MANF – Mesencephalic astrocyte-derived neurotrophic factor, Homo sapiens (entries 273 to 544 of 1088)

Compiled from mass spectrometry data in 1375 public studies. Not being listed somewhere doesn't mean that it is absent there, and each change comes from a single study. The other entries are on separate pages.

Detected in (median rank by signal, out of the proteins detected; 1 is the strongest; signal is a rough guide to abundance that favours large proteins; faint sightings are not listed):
A2780 cells | #960 of 6100 (4 studies, 220 to 1000)
HFFF-TERT fibroblasts (Homo sapiens with Human betaherpesvirus 5) | #1000 of 7000 (2 studies, 860 to 1200)
monocyte-derived macrophages | #810 of 4300 (9 studies, middle half 610 to 1000)
bone marrow mesenchymal stem cells | #790 of 4000 (3 studies, 700 to 960)
SNU-423 cells | #1000 of 6600 (1 study)
1321N1 cells | #1300 of 11000 (1 study)
lung tumor | #860 of 4700 (5 studies, 670 to 1100)
jejunal enterocytes | #980 of 6200 (1 study)
RMG-1 cells | #630 of 2500 (1 study)
AC16 cells | #1000 of 6500 (2 studies, 970 to 1100)
HFE145 cells | #620 of 2400 (1 study)
GP2d cells | #990 of 6200 (1 study)
H441 cells | #1100 of 7600 (3 studies, 720 to 1100)
bone marrow mesenchymal progenitor cells | #740 of 3500 (1 study)
brain microvascular endothelial cells | #880 of 4900 (5 studies, 700 to 1000)
Flp-In 293 cells | #1100 of 7700 (1 study)
SW480 cells | #1000 of 6700 (8 studies, middle half 750 to 1400)
vagina (microbial community with Homo sapiens) | #290 of 520 (1 study)
293T cells | #930 of 5400 (2 studies, 760 to 1100)
embryonic stem cells | #1100 of 7100 (6 studies, 540 to 2500)
iPSC-derived neural cells | #1200 of 8300 (1 study)
SK-HEP-1 cells | #770 of 3600 (1 study)
mesangial cells | #1100 of 6800 (1 study)
Expi293F cells | #750 of 3400 (1 study)
Kasumi-1 cells | #860 of 4500 (3 studies, 570 to 1100)
vertebra | #970 of 5700 (1 study)
KG-1a cells | #990 of 6000 (1 study)
iPSC-derived cardiac cells | #1100 of 6800 (1 study)
giant cell tumor of bone cells | #1100 of 7000 (1 study)
THP-1 cells | #860 of 4400 (17 studies, middle half 730 to 1300)
HK-2 cells | #880 of 4600 (2 studies, 420 to 1300)
C-28/I2 cells | #800 of 3800 (1 study)
H1792 cells | #700 of 2900 (1 study)
VCaP cells | #1000 of 6300 (2 studies, 880 to 1200)
1BR3-hTERT cells | #1100 of 7400 (1 study)
pluripotent stem cell-derived neurons | #830 of 4100 (1 study)
COR-L24 cells | #1200 of 8500 (1 study)
fibroblasts (Homo sapiens with Human betaherpesvirus 5) | #1100 of 6900 (1 study)
ML-2 cells | #990 of 5800 (1 study)
T2 cells | #890 of 4700 (1 study)
SET-2 cells | #1000 of 5900 (1 study)
stem cell-derived islets | #900 of 4700 (1 study)
luminal progenitor cells | #1000 of 5800 (1 study)
HCT116 cells | #940 of 5100 (34 studies, middle half 780 to 1400)
peripheral blood mononuclear cells | #1000 of 6100 (4 studies, 460 to 1800)
Capan-2 cells | #650 of 2400 (3 studies, 400 to 940)
RKO cells | #990 of 5600 (8 studies, middle half 870 to 1300)
jejunal mucosa | #1100 of 6400 (1 study)
PEER cells | #770 of 3400 (1 study)
SW1463 cells | #1200 of 8600 (1 study)
adipose-derived stem cells | #730 of 3100 (1 study)
MEG-01 cells | #1100 of 7300 (2 studies)
T cells | #820 of 3900 (6 studies, 500 to 1600)
SNU-387 cells | #1100 of 6300 (2 studies, 950 to 1200)
endometrial stromal cells | #470 of 1300 (1 study)
CD4+ CAR-T cells | #950 of 5100 (1 study)
lentoid bodies | #1200 of 8700 (1 study)
exocrine pancreas | #1000 of 5800 (2 studies, 730 to 1300)
MDA-MB-231 cells | #860 of 4100 (39 studies, middle half 600 to 1300)
MRC-5 cells | #660 of 2400 (2 studies, 650 to 670)
pancreatic cancer cell lines | #800 of 3500 (1 study)
LX-2 cells | #1100 of 7300 (2 studies, 840 to 1500)
WPMY-1 cells | #740 of 3100 (1 study)
RH36 cells | #880 of 4300 (1 study)
iPSC-derived neuronal cells | #1200 of 7600 (1 study)
stem cell-derived cerebral organoids | #1000 of 5600 (1 study)
cholangiocytes | #1200 of 7500 (1 study)
pancreatic cancer cells | #1100 of 6300 (3 studies, 550 to 1600)
H4 neuroglioma cells | #800 of 3500 (1 study)
glioma stem cells | #1100 of 7000 (3 studies, 870 to 1200)
SiHa cells (Homo sapiens with Human papillomavirus type 16) | #850 of 3900 (1 study)
ovarian tumor | #1200 of 7300 (3 studies, 1000 to 1400)
PEO1 cells | #1100 of 6300 (1 study)
activated CD4+ T cells | #800 of 3400 (1 study)
bronchial epithelial cells | #930 of 4600 (2 studies, 820 to 1000)
1411H cells | #630 of 2100 (1 study)
OKF6/TERT1 cells | #890 of 4100 (1 study)
MV4-11 cells | #1100 of 6300 (6 studies, 710 to 1900)
HEK293T cells (Homo sapiens with Severe acute respiratory syndrome coronavirus 2) | #1000 of 5200 (1 study)
HEK293T cells | #1000 of 5200 (47 studies, middle half 790 to 1500)
HFF-1 cells | #950 of 4700 (4 studies, 590 to 1900)
induced pluripotent stem cells | #1200 of 7000 (20 studies, middle half 1000 to 1300)
293T cells (Homo sapiens with Severe acute respiratory syndrome coronavirus 2) | #1200 of 7600 (1 study)
ovarian clear cell carcinoma cells | #1100 of 6100 (1 study)
OV81.2 cells | #1200 of 7200 (1 study)
cardiac fibroblasts | #790 of 3200 (2 studies, 630 to 940)
NBL-S cells | #870 of 3900 (1 study)
OVSAHO cells | #980 of 5000 (1 study)
fibroblasts (Homo sapiens with Murine respirovirus) | #1200 of 7300 (1 study)
CCRF-CEM cells | #850 of 3600 (1 study)
HSB-2 cells | #810 of 3300 (1 study)
amnion | #650 of 2100 (1 study)
Hs 578T cells | #1100 of 5600 (2 studies, 440 to 1700)
iPSC-derived cardiomyocytes | #960 of 4600 (8 studies, middle half 790 to 1100)
organotypic epidermis | #1200 of 6700 (1 study)
hTERT-BJ-5ta fibroblasts | #690 of 2300 (1 study)
patient-derived glioblastoma cells | #910 of 4100 (1 study)
hTERT RPE-1 cells | #1200 of 7100 (3 studies, 840 to 1600)
SK-N-BE(2) cells (Homo sapiens with Human alphaherpesvirus 3) | #1100 of 5600 (1 study)
cytotrophoblast progenitor cells | #770 of 2900 (1 study)
myotubes | #720 of 2500 (3 studies, 400 to 930)
colon | #940 of 4400 (5 studies, 610 to 1200)
umbilical vein endothelial cells | #920 of 4100 (6 studies, 410 to 2800)
LNCaP AI cells | #1200 of 6700 (1 study)
Panc-1 cells | #1000 of 5300 (7 studies, 600 to 1800)
CD4+ T cells | #1300 of 7700 (3 studies, 640 to 1900)
enteroids | #1100 of 6300 (1 study)
OVCAR-3 cells | #1200 of 7300 (3 studies, 500 to 1700)
Huh7 cells (Homo sapiens with Dengue virus) | #620 of 1800 (1 study)
monocyte-derived dendritic cells | #680 of 2100 (1 study)
podocytes | #760 of 2700 (2 studies, 500 to 1000)
trophectoderm-like cells | #1400 of 8600 (1 study)
H9 embryonic stem cells | #990 of 4600 (1 study)
MOLT-4 cells | #1100 of 5600 (2 studies, 1000 to 1200)
HCC1937 cells | #940 of 4100 (1 study)
NCI-H929 cells | #1400 of 8500 (1 study)
Huh-7 Lunet cells | #760 of 2700 (1 study)
EOL-1 cells | #1100 of 5900 (1 study)
cancer-associated fibroblasts | #1200 of 6700 (2 studies, 360 to 2100)
ileum | #880 of 3500 (1 study)
THP-1 cells (Homo sapiens with Semliki Forest virus) | #1000 of 4900 (1 study)
LOUCY cells | #900 of 3600 (1 study)
kidney organoids | #920 of 3800 (2 studies, 740 to 1100)
primary hepatocytes | #1000 of 4900 (3 studies, 900 to 1200)
MKN cells | #700 of 2200 (1 study)
prostate cancer organoids | #1300 of 7100 (1 study)
CFPAC-1 cells | #700 of 2200 (2 studies)
A549 cells (Homo sapiens with Severe acute respiratory syndrome coronavirus 2) | #960 of 4100 (4 studies, 670 to 1700)
teratoma | #880 of 3400 (1 study)
iPSC-derived podocytes | #880 of 3400 (1 study)
dermal microvascular endothelial cells | #1200 of 6700 (2 studies, 1100 to 1400)
THP-1 macrophages | #850 of 3200 (11 studies, middle half 610 to 950)
skull | #1100 of 5100 (1 study)
QBI-293 cells | #1300 of 7000 (1 study)
HepAD38 cells | #1000 of 4400 (1 study)
JHOC-5 cells | #1300 of 6900 (2 studies, 940 to 1600)
foreskin fibroblasts | #830 of 3000 (3 studies, 760 to 1200)
pheochromocytoma cells | #920 of 3600 (1 study)
P12-ICHIKAWA cells | #880 of 3300 (1 study)
SUP-T1 cells | #790 of 2700 (2 studies, 780 to 800)
NALM-6 cells | #1400 of 8100 (1 study)
143B cells | #1000 of 4500 (1 study)
CD34+ bone marrow cells | #980 of 4100 (1 study)
WM239A cells | #1300 of 7200 (1 study)
CHME3 cells | #940 of 3800 (1 study)
oocytes | #670 of 1900 (1 study)
amniotic fluid cells | #800 of 2700 (1 study)
SK-MEL-239 cells | #1100 of 4700 (1 study)
HAP1 cells | #1300 of 7000 (12 studies, middle half 770 to 1400)
A549 cells | #1200 of 6200 (28 studies, middle half 960 to 1700)
placenta | #700 of 2100 (2 studies, 200 to 1200)
MFM223 and MDA-MB-231 cells | #1300 of 6900 (1 study)
BPH1 cells | #620 of 1600 (1 study)
skeletal muscle myotubes | #910 of 3400 (2 studies, 890 to 930)
KM12 cells | #1200 of 5500 (2 studies, 830 to 1500)
hepatocyte-like cells | #890 of 3300 (1 study)
intracellular in epithelial cells (Pseudomonas aeruginosa with Homo sapiens) | #1000 of 4200 (1 study)
T-REx-293 cells | #1300 of 7100 (2 studies)
Caco-2 cells (Homo sapiens with Severe acute respiratory syndrome coronavirus 2) | #1100 of 5100 (4 studies, 390 to 1700)
A549-ACE2 cells (Homo sapiens with Severe acute respiratory syndrome coronavirus 2) | #1200 of 5700 (3 studies, 840 to 1400)
CD4+CCR6+ T cells | #1100 of 5000 (1 study)
OCI-AML3 cells | #1000 of 4300 (3 studies, 1000 to 1500)
SK-OV-3 cells | #920 of 3400 (6 studies, 45 to 1600)
mammary epithelial and breast cancer cell lines | #1000 of 4300 (1 study)
MCF10A cells | #1100 of 4500 (10 studies, middle half 950 to 1300)
EA.hy926 cells | #1400 of 7900 (2 studies, 1300 to 1500)
Hs 766T cells | #770 of 2400 (2 studies, 770 to 780)
colon mucosa | #970 of 3700 (4 studies, 440 to 1400)
fibroblasts | #1200 of 5700 (6 studies, 630 to 1800)
A1847 cells | #1000 of 4400 (1 study)
trophectoderm stem cells | #870 of 3000 (1 study)
451Lu cells | #1000 of 4000 (1 study)
epidermis of skin equivalent | #960 of 3700 (1 study)
Ramos cells | #1100 of 4500 (5 studies, 580 to 1500)
induced neurons | #1200 of 5900 (5 studies, 1200 to 2100)
2102Ep cells | #900 of 3200 (1 study)
oral squamous cell carcinoma | #1100 of 4600 (1 study)
limbal epithelial stem cells | #1000 of 4100 (1 study)
keratinocytes | #1000 of 4100 (6 studies, 190 to 1600)
HPNE cells | #1100 of 4900 (1 study)
dermal lymphatic endothelial cells | #1100 of 4600 (1 study)
colon cancer cells | #1300 of 6100 (1 study)
prostate tumor orthograft (Homo sapiens with Mus musculus) | #880 of 3000 (1 study)
brainstem organoids | #880 of 3000 (1 study)
AsPC-1 cells | #1000 of 4000 (3 studies, 1000 to 1500)
H460 cells | #1100 of 4800 (2 studies, 280 to 2000)
liver microtissues | #590 of 1300 (1 study)
liver spheroids | #990 of 3700 (2 studies, 980 to 990)
HFFF-TERT fibroblasts (Homo sapiens with human cytomegalovirus) | #1200 of 5800 (1 study)
NLF cells | #970 of 3600 (1 study)
A549-ACE2 cells | #1200 of 5700 (3 studies, 900 to 1300)
RS4;11 cells | #1200 of 5800 (1 study)
HEK293 cells | #1200 of 5500 (49 studies, middle half 870 to 1600)
HFF-1 cells (Homo sapiens with Monkeypox virus) | #900 of 3000 (1 study)
LUHMES cells | #1100 of 4700 (2 studies, 880 to 1400)
HEK293A cells | #1100 of 4400 (1 study)
A549-hACE2 cells | #1300 of 6700 (1 study)
bone marrow leukemic blasts | #760 of 2200 (1 study)
OECM-1 cells | #1300 of 6700 (1 study)
brain organoids (Homo sapiens with Oropouche virus) | #1200 of 5200 (1 study)
SUIT-2 cells | #790 of 2300 (2 studies, 750 to 820)
HCCLM3 cells | #1300 of 5800 (1 study)
ChiPS4 cells | #1000 of 3900 (1 study)
Tig120 fibroblasts | #970 of 3500 (1 study)
JJN-3 cells | #1500 of 8400 (1 study)
Caki-2 cells | #760 of 2100 (2 studies, 580 to 930)
neuroblastoma cells | #800 of 2300 (2 studies, 400 to 1200)
iPSC-derived cardiomyocyte differentiation culture | #1100 of 4400 (1 study)
KYSE-270 cells | #1500 of 8300 (1 study)
A549 cells (Homo sapiens with Influenza A virus) | #1400 of 7100 (4 studies, 1100 to 1700)
hematopoietic stem cells | #990 of 3500 (1 study)
UT-7 cells | #1300 of 5900 (1 study)
BxPC-3 cells | #820 of 2400 (1 study)
coronary artery smooth muscle cells | #1000 of 3600 (2 studies, 830 to 1200)
midbrain organoids | #1300 of 6300 (1 study)
pelvis | #1300 of 5400 (1 study)
myospheres | #840 of 2500 (1 study)
SK-MEL-2 cells | #1400 of 6600 (1 study)
MCF7 and T47D cells | #1500 of 7400 (1 study)
epidermis | #550 of 1000 (1 study)
iPSC-derived skeletal muscle cells | #580 of 1200 (1 study)
chorionic villi | #670 of 1500 (1 study)
vertebra bone marrow | #1300 of 5400 (1 study)
OCI-AML5 cells | #1300 of 5900 (1 study)
NIH:OVCAR-3 cells | #1200 of 4900 (1 study)
Huh1 cells | #1300 of 5900 (2 studies, 1200 to 1400)
Ewing sarcoma xenograft tumors (Homo sapiens with Mus musculus) | #1300 of 5600 (1 study)
HT-29 cells | #1500 of 7100 (6 studies, 1000 to 2500)
IGROV1 cells | #1300 of 5200 (1 study)
intrahepatic cholangiocarcinoma cell lines | #900 of 2700 (1 study)
induced regulatory T cells | #1000 of 3500 (1 study)
iPSC-derived macrophages | #1200 of 4500 (4 studies, 320 to 1600)
saliva | #570 of 1000 (2 studies, 480 to 660)
HT-1080 cells | #1200 of 5000 (5 studies, 420 to 2300)
BT12 cells | #850 of 2400 (1 study)
esophagus | #1100 of 4000 (4 studies, 630 to 1900)
A549-hACE2 cells (Homo sapiens with Severe acute respiratory syndrome coronavirus 2) | #1400 of 6700 (1 study)
HLE-B3 cells | #1200 of 4600 (1 study)
iPSC-derived astrocytes | #1500 of 6800 (4 studies, 500 to 2800)
peripheral blood leukemia cells | #1300 of 5600 (3 studies, 1000 to 1300)
distal colon | #700 of 1600 (1 study)
liver sinusoidal endothelial cells | #1500 of 6800 (1 study)
UM-UC-3 cells | #1100 of 4100 (2 studies, 990 to 1300)
epithelial cells | #940 of 2900 (1 study)
T24 cells | #1200 of 4400 (4 studies, 120 to 1800)
iPS cells | #1000 of 3400 (5 studies, 810 to 1300)
HPAC cells | #880 of 2400 (3 studies, 700 to 980)
ascending colon | #850 of 2300 (1 study)
lung | #1000 of 3400 (9 studies, middle half 1000 to 1500)
A431 cells | #1400 of 6200 (4 studies, 940 to 2300)
renal proximal tubular epithelial cells (Homo sapiens with BK polyomavirus) | #1600 of 7500 (1 study)
hepatic progenitor cells | #1100 of 3400 (1 study)
ACH-3P cells | #920 of 2600 (1 study)
HPAF-II cells | #940 of 2700 (3 studies, 360 to 1300)
leukocytes | #540 of 880 (1 study)
A549 cells (Homo sapiens with Human adenovirus C serotype 5) | #1400 of 5600 (1 study)
VL-17A cells | #1400 of 6100 (1 study)
KM12L4a cells | #1400 of 5600 (1 study)
cortical neurons | #850 of 2200 (1 study)
renal proximal tubular epithelial cells | #1600 of 7500 (1 study)
MCF-7 cells | #1200 of 4400 (32 studies, middle half 840 to 1500)
prostate | #1300 of 4700 (2 studies, 1000 to 1500)
NB1 cells | #1700 of 8300 (2 studies, 1300 to 2100)
neutrophils | #990 of 2900 (5 studies, 120 to 1900)
MEL202 R625G-DEG cells | #1600 of 7900 (1 study)
ovarian carcinoma | #1200 of 4400 (1 study)
Caco-2 cells | #1300 of 4900 (6 studies, 930 to 3200)
colorectal tumor | #1200 of 4000 (5 studies, 770 to 1800)
proximal tubular epithelial cells | #1500 of 6400 (1 study)
MOLT-16 cells | #1100 of 3400 (1 study)
exocrine pancreas parenchyma | #930 of 2500 (1 study)
ALL-SIL cells | #1100 of 3300 (1 study)